Gallus gallus Tyrosine-protein phosphatase non-receptor type (LOC419429)

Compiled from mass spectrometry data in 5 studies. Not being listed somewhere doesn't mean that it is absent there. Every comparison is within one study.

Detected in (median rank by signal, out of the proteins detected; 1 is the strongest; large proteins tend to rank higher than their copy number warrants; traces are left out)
bursa of Fabricius (Gallus gallus with Reticuloendotheliosis virus)	rank 190 of 5600 (1 study)
DT40 cells	rank 800 of 5100 (2 studies, 760 to 850)
brain	rank 1700 of 6300 (1 study)
chondrogenic micromass culture	rank 2100 of 5900 (1 study)

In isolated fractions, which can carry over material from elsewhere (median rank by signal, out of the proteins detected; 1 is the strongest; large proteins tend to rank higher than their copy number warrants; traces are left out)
DT40 cells, chromatin	rank 860 of 4200 (1 study)

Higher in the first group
chondrogenic micromass cultures from chicken embryonic limb bud chondroprogenitor cells | day 15 vs day 1 of chondrogenic culture | 1.7x (n=3)
chondrogenic micromass cultures from chicken embryonic limb bud chondroprogenitor cells | day 6 vs day 1 of chondrogenic culture | 1.8x (n=3)